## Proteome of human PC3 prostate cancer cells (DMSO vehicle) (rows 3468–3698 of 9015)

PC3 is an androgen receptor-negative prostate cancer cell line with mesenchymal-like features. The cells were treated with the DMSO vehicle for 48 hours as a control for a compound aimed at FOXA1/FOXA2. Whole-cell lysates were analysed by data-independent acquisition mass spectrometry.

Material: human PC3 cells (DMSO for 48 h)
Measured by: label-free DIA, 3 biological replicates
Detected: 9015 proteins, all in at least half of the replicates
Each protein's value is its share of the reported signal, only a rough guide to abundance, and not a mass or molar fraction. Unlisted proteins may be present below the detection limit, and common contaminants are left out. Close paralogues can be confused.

TCP11L1 – T-complex protein 11-like protein 1 [Q9NUJ3]	39 ppm
ATP6AP2 – Renin receptor [O75787]	39 ppm
MRPS11 – Small ribosomal subunit protein uS11m [P82912]	39 ppm
ACOT8 – Acyl-coenzyme A thioesterase 8 [O14734]	39 ppm
YJU2 – Splicing factor YJU2 [Q9BW85]	39 ppm
TRUB1 – Pseudouridylate synthase TRUB1 [Q8WWH5]	39 ppm
PRKD1 – Serine/threonine-protein kinase D1 [Q15139]	39 ppm
NMRAL1 – NmrA-like family domain-containing protein 1 [Q9HBL8]	39 ppm
AFDN – Afadin [P55196]	39 ppm
SLC7A11 – Cystine/glutamate transporter [Q9UPY5]	39 ppm
EXOSC4 – Exosome complex component RRP41 [Q9NPD3]	39 ppm
MRPS26 – Small ribosomal subunit protein mS26 [Q9BYN8]	39 ppm
GPN1 – GPN-loop GTPase 1 [Q9HCN4]	39 ppm
COG4 – Conserved oligomeric Golgi complex subunit 4 [Q9H9E3]	39 ppm
IFT25 – Intraflagellar transport protein 25 homolog [Q9Y547]	39 ppm
HRAS – GTPase HRas [P01112]	39 ppm
CEP192 – Centrosomal protein of 192 kDa [Q8TEP8]	39 ppm
NECAP1 – Adaptin ear-binding coat-associated protein 1 [Q8NC96]	39 ppm
LLGL2 – LLGL scribble cell polarity complex component 2 [Q6P1M3]	39 ppm
PEG10 – Retrotransposon-derived protein PEG10 [Q86TG7]	39 ppm
ATP11C – Phospholipid-transporting ATPase IG [Q8NB49]	39 ppm
LRATD2 – Protein LRATD2 [Q96KN1]	39 ppm
PUM1 – Pumilio homolog 1 [Q14671]	39 ppm
FKBP5 – Peptidyl-prolyl cis-trans isomerase FKBP5 [Q13451]	39 ppm
ARID1B – AT-rich interactive domain-containing protein 1B [Q8NFD5]	39 ppm
CREM – cAMP-responsive element modulator [Q03060]	39 ppm
SPRYD4 – SPRY domain-containing protein 4 [Q8WW59]	39 ppm
ASB6 – Ankyrin repeat and SOCS box protein 6 [Q9NWX5]	39 ppm
ZDHHC21 – Palmitoyltransferase ZDHHC21 [Q8IVQ6]	39 ppm
AKT1 – RAC-alpha serine/threonine-protein kinase [P31749]	39 ppm
ANAPC1 – Anaphase-promoting complex subunit 1 [Q9H1A4]	39 ppm
UTP23 – rRNA-processing protein UTP23 homolog [Q9BRU9]	39 ppm
ABRAXAS2 – BRISC complex subunit Abraxas 2 [Q15018]	39 ppm
CDKN2AIP – CDKN2A-interacting protein [Q9NXV6]	39 ppm
MBD3 – Methyl-CpG-binding domain protein 3 [O95983]	39 ppm
CDH11 – Cadherin-11 [P55287]	39 ppm
RAB43 – Ras-related protein Rab-43 [Q86YS6]	39 ppm
NTHL1 – Endonuclease III-like protein 1 [P78549]	38 ppm
PIP4P1 – Type 1 phosphatidylinositol 4,5-bisphosphate 4-phosphatase [Q86T03]	38 ppm
ANKRD52 – Serine/threonine-protein phosphatase 6 regulatory ankyrin repeat subunit C [Q8NB46]	38 ppm
XXYLT1 – Xyloside xylosyltransferase 1 [Q8NBI6]	38 ppm
ERLIN1 – Erlin-1 [O75477]	38 ppm
SH2D4A – SH2 domain-containing protein 4A [Q9H788]	38 ppm
ELMO2 – Engulfment and cell motility protein 2 [Q96JJ3]	38 ppm
HELZ2 – 3'-5' exoribonuclease HELZ2 [Q9BYK8]	38 ppm
AP1S2 – AP-1 complex subunit sigma-2 [P56377]	38 ppm
RUFY2 – RUN and FYVE domain-containing protein 2 [Q8WXA3]	38 ppm
TRIO – Triple functional domain protein [O75962]	38 ppm
ITM2C – Integral membrane protein 2C [Q9NQX7]	38 ppm
VAMP3 – Vesicle-associated membrane protein 3 [Q15836]	38 ppm
SUFU – Suppressor of fused homolog [Q9UMX1]	38 ppm
CUL4A – Cullin-4A [Q13619]	38 ppm
UBXN7 – UBX domain-containing protein 7 [O94888]	38 ppm
DHX8 – ATP-dependent RNA helicase DHX8 [Q14562]	38 ppm
AK3 – GTP:AMP phosphotransferase AK3, mitochondrial [Q9UIJ7]	38 ppm
EXOC6 – Exocyst complex component 6 [Q8TAG9]	38 ppm
GTPBP2 – GTP-binding protein 2 [Q9BX10]	38 ppm
CNOT2 – CCR4-NOT transcription complex subunit 2 [Q9NZN8]	38 ppm
PLXNA1 – Plexin-A1 [Q9UIW2]	38 ppm
FAR1 – Fatty acyl-CoA reductase 1 [Q8WVX9]	38 ppm
ABCB10 – ATP-binding cassette sub-family B member 10, mitochondrial [Q9NRK6]	38 ppm
GTF3C3 – General transcription factor 3C polypeptide 3 [Q9Y5Q9]	38 ppm
INTS1 – Integrator complex subunit 1 [Q8N201]	38 ppm
SCAF4 – SR-related and CTD-associated factor 4 [O95104]	38 ppm
IQGAP3 – Ras GTPase-activating-like protein IQGAP3 [Q86VI3]	38 ppm
FAM50A – Protein FAM50A [Q14320]	38 ppm
TTC39C – Tetratricopeptide repeat protein 39C [Q8N584]	38 ppm
EPB41L5 – Band 4.1-like protein 5 [Q9HCM4]	38 ppm
ITSN2 – Intersectin-2 [Q9NZM3]	38 ppm
EPPK1 – Epiplakin [P58107]	38 ppm
GTF3C5 – General transcription factor 3C polypeptide 5 [Q9Y5Q8]	38 ppm
APOBEC3B – DNA dC->dU-editing enzyme APOBEC-3B [Q9UH17]	38 ppm
PLPP3 – Phospholipid phosphatase 3 [O14495]	38 ppm
CDAN1 – Codanin-1 [Q8IWY9]	38 ppm
FLAD1 – FAD synthase [Q8NFF5]	38 ppm
SUGP2 – SURP and G-patch domain-containing protein 2 [Q8IX01]	38 ppm
ZNF787 – Zinc finger protein 787 [Q6DD87]	38 ppm
FARS2 – Phenylalanine--tRNA ligase, mitochondrial [O95363]	38 ppm
CHTF18 – Chromosome transmission fidelity protein 18 homolog [Q8WVB6]	38 ppm
MTG1 – Mitochondrial ribosome-associated GTPase 1 [Q9BT17]	38 ppm
PPP1R7 – Protein phosphatase 1 regulatory subunit 7 [Q15435]	38 ppm
MYO6 – Unconventional myosin-VI [Q9UM54]	38 ppm
ACADSB – Short/branched chain specific acyl-CoA dehydrogenase, mitochondrial [P45954]	38 ppm
ABI1 – Abl interactor 1 [Q8IZP0]	38 ppm
CALB2 – Calretinin [P22676]	38 ppm
YY1 – Transcriptional repressor protein YY1 [P25490]	38 ppm
POM121C – Nuclear envelope pore membrane protein POM 121C [A8CG34]	38 ppm
ISCU – Iron-sulfur cluster assembly enzyme ISCU [Q9H1K1]	38 ppm
YEATS4 – YEATS domain-containing protein 4 [O95619]	38 ppm
CHCHD1 – Small ribosomal subunit protein mS37 [Q96BP2]	38 ppm
MRPL28 – Large ribosomal subunit protein bL28m [Q13084]	38 ppm
SUMO1 – Small ubiquitin-related modifier 1 [P63165]	37 ppm
PALS2 – Protein PALS2 [Q9NZW5]	37 ppm
CCNL1 – Cyclin-L1 [Q9UK58]	37 ppm
PHKG2 – Phosphorylase b kinase gamma catalytic chain, liver/testis isoform [P15735]	37 ppm
MRI1 – Methylthioribose-1-phosphate isomerase [Q9BV20]	37 ppm
APOOL – MICOS complex subunit MIC27 [Q6UXV4]	37 ppm
TMEM192 – Transmembrane protein 192 [Q8IY95]	37 ppm
PPIC – Peptidyl-prolyl cis-trans isomerase C [P45877]	37 ppm
WASHC2A – WASH complex subunit 2A [Q641Q2]	37 ppm
SHTN1 – Shootin-1 [A0MZ66]	37 ppm
JAK1 – Tyrosine-protein kinase JAK1 [P23458]	37 ppm
EIF4G3 – Eukaryotic translation initiation factor 4 gamma 3 [O43432]	37 ppm
SNX17 – Sorting nexin-17 [Q15036]	37 ppm
TAF2 – Transcription initiation factor TFIID subunit 2 [Q6P1X5]	37 ppm
DLG5 – Disks large homolog 5 [Q8TDM6]	37 ppm
CALD1 – Caldesmon [Q05682]	37 ppm
NMT2 – Glycylpeptide N-tetradecanoyltransferase 2 [O60551]	37 ppm
ZNF346 – Zinc finger protein 346 [Q9UL40]	37 ppm
CYB5A – Cytochrome b5 [P00167]	37 ppm
RIF1 – Telomere-associated protein RIF1 [Q5UIP0]	37 ppm
MED13 – Mediator of RNA polymerase II transcription subunit 13 [Q9UHV7]	37 ppm
APPL2 – DCC-interacting protein 13-beta [Q8NEU8]	37 ppm
DCAF13 – DDB1- and CUL4-associated factor 13 [Q9NV06]	37 ppm
PACSIN3 – Protein kinase C and casein kinase substrate in neurons protein 3 [Q9UKS6]	37 ppm
AURKB – Aurora kinase B [Q96GD4]	37 ppm
HERC2 – E3 ubiquitin-protein ligase HERC2 [O95714]	37 ppm
HPS5 – BLOC-2 complex member HPS5 [Q9UPZ3]	37 ppm
PAXBP1 – PAX3- and PAX7-binding protein 1 [Q9Y5B6]	37 ppm
CCNB1 – G2/mitotic-specific cyclin-B1 [P14635]	37 ppm
FBXO7 – F-box only protein 7 [Q9Y3I1]	37 ppm
DNAJC5 – DnaJ homolog subfamily C member 5 [Q9H3Z4]	37 ppm
CDC42BPB – Serine/threonine-protein kinase MRCK beta [Q9Y5S2]	37 ppm
TTPAL – Alpha-tocopherol transfer protein-like [Q9BTX7]	37 ppm
PLCH1 – 1-phosphatidylinositol 4,5-bisphosphate phosphodiesterase eta-1 [Q4KWH8]	37 ppm
CNOT6 – CCR4-NOT transcription complex subunit 6 [Q9ULM6]	37 ppm
RAB11FIP1 – Rab11 family-interacting protein 1 [Q6WKZ4]	37 ppm
ALDH5A1 – Succinate-semialdehyde dehydrogenase, mitochondrial [P51649]	37 ppm
PGAM5 – Serine/threonine-protein phosphatase PGAM5, mitochondrial [Q96HS1]	37 ppm
EI24 – Etoposide-induced protein 2.4 homolog [O14681]	37 ppm
AAR2 – Protein AAR2 homolog [Q9Y312]	37 ppm
S100A14 – Protein S100-A14 [Q9HCY8]	36 ppm
DFFB – DNA fragmentation factor subunit beta [O76075]	36 ppm
RIN2 – Ras and Rab interactor 2 [Q8WYP3]	36 ppm
NHERF2 – Na(+)/H(+) exchange regulatory cofactor NHE-RF2 [Q15599]	36 ppm
BAZ1A – Bromodomain adjacent to zinc finger domain protein 1A [Q9NRL2]	36 ppm
GLA – Alpha-galactosidase A [P06280]	36 ppm
CWC27 – Spliceosome-associated protein CWC27 homolog [Q6UX04]	36 ppm
MLLT1 – Protein ENL [Q03111]	36 ppm
GTF2H2 – General transcription factor IIH subunit 2 [Q13888]	36 ppm
KIF1B – Kinesin-like protein KIF1B [O60333]	36 ppm
XPC – DNA repair protein complementing XP-C cells [Q01831]	36 ppm
MYO18A – Unconventional myosin-XVIIIa [Q92614]	36 ppm
PANX1 – Pannexin-1 [Q96RD7]	36 ppm
ZFYVE1 – Zinc finger FYVE domain-containing protein 1 [Q9HBF4]	36 ppm
GSTZ1 – Maleylacetoacetate isomerase [O43708]	36 ppm
PIK3CA – Phosphatidylinositol 4,5-bisphosphate 3-kinase catalytic subunit alpha isoform [P42336]	36 ppm
SKA3 – Spindle and kinetochore-associated protein 3 [Q8IX90]	36 ppm
PTPRK – Receptor-type tyrosine-protein phosphatase kappa [Q15262]	36 ppm
PEX6 – Peroxisomal ATPase PEX6 [Q13608]	36 ppm
MAP2K4 – Dual specificity mitogen-activated protein kinase kinase 4 [P45985]	36 ppm
UBXN6 – UBX domain-containing protein 6 [Q9BZV1]	36 ppm
TONSL – Tonsoku-like protein [Q96HA7]	36 ppm
CANT1 – Soluble calcium-activated nucleotidase 1 [Q8WVQ1]	36 ppm
LCN2 – Neutrophil gelatinase-associated lipocalin [P80188]	36 ppm
AP4S1 – AP-4 complex subunit sigma-1 [Q9Y587]	36 ppm
ERI3 – ERI1 exoribonuclease 3 [O43414]	36 ppm
RING1 – E3 ubiquitin-protein ligase RING1 [Q06587]	36 ppm
PLEKHG3 – Pleckstrin homology domain-containing family G member 3 [A1L390]	36 ppm
EP300 – Histone acetyltransferase p300 [Q09472]	36 ppm
AGFG2 – Arf-GAP domain and FG repeat-containing protein 2 [O95081]	36 ppm
ANTXR2 – Anthrax toxin receptor 2 [P58335]	36 ppm
GGCX – Vitamin K-dependent gamma-carboxylase [P38435]	36 ppm
NECTIN1 – Nectin-1 [Q15223]	36 ppm
MRPS30 – Large ribosomal subunit protein mL65 [Q9NP92]	36 ppm
HTATIP2 – Protein HTATIP2 [Q9BUP3]	36 ppm
CEP41 – Centrosomal protein of 41 kDa [Q9BYV8]	36 ppm
VPS18 – Vacuolar protein sorting-associated protein 18 homolog [Q9P253]	36 ppm
GPATCH4 – G patch domain-containing protein 4 [Q5T3I0]	36 ppm
PARP4 – Protein mono-ADP-ribosyltransferase PARP4 [Q9UKK3]	36 ppm
NEPRO – Nucleolus and neural progenitor protein [Q6NW34]	35 ppm
EMC8 – ER membrane protein complex subunit 8 [O43402]	35 ppm
SPTY2D1 – Protein SPT2 homolog [Q68D10]	35 ppm
KIF22 – Kinesin-like protein KIF22 [Q14807]	35 ppm
DHCR24 – Delta(24)-sterol reductase [Q15392]	35 ppm
ARMH3 – Armadillo-like helical domain-containing protein 3 [Q5T2E6]	35 ppm
ISY1 – Pre-mRNA-splicing factor ISY1 homolog [Q9ULR0]	35 ppm
CHTOP – Chromatin target of PRMT1 protein [Q9Y3Y2]	35 ppm
MAP4K5 – Mitogen-activated protein kinase kinase kinase kinase 5 [Q9Y4K4]	35 ppm
CTTNBP2NL – CTTNBP2 N-terminal-like protein [Q9P2B4]	35 ppm
MRPL34 – Large ribosomal subunit protein bL34m [Q9BQ48]	35 ppm
PHLDB2 – Pleckstrin homology-like domain family B member 2 [Q86SQ0]	35 ppm
UBQLN2 – Ubiquilin-2 [Q9UHD9]	35 ppm
GABPA – GA-binding protein alpha chain [Q06546]	35 ppm
GTF2E2 – Transcription initiation factor IIE subunit beta [P29084]	35 ppm
FXN – Frataxin, mitochondrial [Q16595]	35 ppm
SMG8 – Nonsense-mediated mRNA decay factor SMG8 [Q8ND04]	35 ppm
TMTC3 – Protein O-mannosyl-transferase TMTC3 [Q6ZXV5]	35 ppm
SLC26A2 – Sulfate transporter [P50443]	35 ppm
ABR – Active breakpoint cluster region-related protein [Q12979]	35 ppm
ASB9 – Ankyrin repeat and SOCS box protein 9 [Q96DX5]	35 ppm
RNASEH2B – Ribonuclease H2 subunit B [Q5TBB1]	35 ppm
TRRAP – Transformation/transcription domain-associated protein [Q9Y4A5]	35 ppm
TSC22D1 – TSC22 domain family protein 1 [Q15714]	35 ppm
SEL1L – Protein sel-1 homolog 1 [Q9UBV2]	35 ppm
FZD6 – Frizzled-6 [O60353]	35 ppm
BCAS3 – BCAS3 microtubule associated cell migration factor [Q9H6U6]	35 ppm
DECR2 – Peroxisomal 2,4-dienoyl-CoA reductase [(3E)-enoyl-CoA-producing] [Q9NUI1]	35 ppm
MED14 – Mediator of RNA polymerase II transcription subunit 14 [O60244]	35 ppm
ASPSCR1 – Tether containing UBX domain for GLUT4 [Q9BZE9]	35 ppm
PDSS2 – All trans-polyprenyl-diphosphate synthase PDSS2 [Q86YH6]	35 ppm
MBD1 – Methyl-CpG-binding domain protein 1 [Q9UIS9]	35 ppm
LRRC38 – Leucine-rich repeat-containing protein 38 [Q5VT99]	35 ppm
NFIX – Nuclear factor 1 X-type [Q14938]	35 ppm
FKBP14 – Peptidyl-prolyl cis-trans isomerase FKBP14 [Q9NWM8]	35 ppm
ZNF330 – Zinc finger protein 330 [Q9Y3S2]	35 ppm
SLAIN2 – SLAIN motif-containing protein 2 [Q9P270]	35 ppm
QRSL1 – Glutamyl-tRNA(Gln) amidotransferase subunit A, mitochondrial [Q9H0R6]	35 ppm
CCS – Copper chaperone for superoxide dismutase [O14618]	35 ppm
GNB4 – Guanine nucleotide-binding protein subunit beta-4 [Q9HAV0]	35 ppm
RBM7 – RNA-binding protein 7 [Q9Y580]	35 ppm
ISYNA1 – Inositol-3-phosphate synthase 1 [Q9NPH2]	35 ppm
COQ8A – Atypical kinase COQ8A, mitochondrial [Q8NI60]	35 ppm
ATG4B – Cysteine protease ATG4B [Q9Y4P1]	35 ppm
TCAF2 – TRPM8 channel-associated factor 2 [A6NFQ2]	35 ppm
NOP10 – H/ACA ribonucleoprotein complex subunit 3 [Q9NPE3]	35 ppm
SAMD9 – Sterile alpha motif domain-containing protein 9 [Q5K651]	35 ppm
CHRAC1 – Chromatin accessibility complex protein 1 [Q9NRG0]	35 ppm
WRAP53 – Telomerase Cajal body protein 1 [Q9BUR4]	35 ppm
EGLN1 – Egl nine homolog 1 [Q9GZT9]	35 ppm
GFM2 – Ribosome-releasing factor 2, mitochondrial [Q969S9]	35 ppm
CSNK1G2 – Casein kinase I isoform gamma-2 [P78368]	35 ppm
KTI12 – Protein KTI12 homolog [Q96EK9]	35 ppm
MYEF2 – Myelin expression factor 2 [Q9P2K5]	35 ppm
FMR1 – Fragile X messenger ribonucleoprotein 1 [Q06787]	35 ppm
EPG5 – Ectopic P granules protein 5 homolog [Q9HCE0]	35 ppm
TAMM41 – Phosphatidate cytidylyltransferase, mitochondrial [Q96BW9]	35 ppm
NFXL1 – NF-X1-type zinc finger protein NFXL1 [Q6ZNB6]	34 ppm
NISCH – Nischarin [Q9Y2I1]	34 ppm
AFAP1 – Actin filament-associated protein 1 [Q8N556]	34 ppm
KNSTRN – Small kinetochore-associated protein [Q9Y448]	34 ppm